Title: Macaca fascicularis NAP1L4, Nucleosome assembly protein 1 like 4

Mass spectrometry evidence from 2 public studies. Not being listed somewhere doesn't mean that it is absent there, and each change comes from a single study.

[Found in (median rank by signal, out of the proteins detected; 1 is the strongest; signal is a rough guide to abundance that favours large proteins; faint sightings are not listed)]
- spinal cord: no. 480 of 5200 (1 study)
- cerebral cortex: no. 600 of 5300 (1 study)

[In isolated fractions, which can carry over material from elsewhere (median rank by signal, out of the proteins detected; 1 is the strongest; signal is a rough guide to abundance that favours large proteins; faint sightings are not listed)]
- cerebral cortex, synaptosomes: no. 1000 of 7900 (1 study)